**PIAS2 protein inhibitor of activated STAT 2, Sus scrofa**

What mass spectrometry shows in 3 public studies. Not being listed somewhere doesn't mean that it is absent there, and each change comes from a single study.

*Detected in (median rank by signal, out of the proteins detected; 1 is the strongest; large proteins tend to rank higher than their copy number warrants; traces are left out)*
• stomach pylorus [rank 2000 of 3000 (1 study)]
• pancreas [rank 3900 of 6000 (1 study)]

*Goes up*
• 6 months vs 0 months old, large-body Lijiang pigs [longissimus dorsi muscle of large-body Lijiang pigs]: 2.1× (n=3)
• 6 months vs 0 months old, small-body Lijiang pigs [longissimus dorsi muscle of small-body Lijiang pigs]: 1.8× (n=3)